B-cell surface antigen CD40 (CD40), Gallus gallus [A0A3Q2UBR1]

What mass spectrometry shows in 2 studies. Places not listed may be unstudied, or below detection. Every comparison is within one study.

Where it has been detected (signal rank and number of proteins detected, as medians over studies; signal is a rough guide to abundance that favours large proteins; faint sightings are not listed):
• bursa of Fabricius (Gallus gallus with Reticuloendotheliosis virus)  no. 3500 of 5600 (1 study)

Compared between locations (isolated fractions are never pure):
• Gallus gallus embryo cells | migrasomes (collagen) vs cell body | 3.6x higher (n=3)
• Gallus gallus embryo cells | migrasomes (trypsin) vs cell body | 2.6x higher (n=2)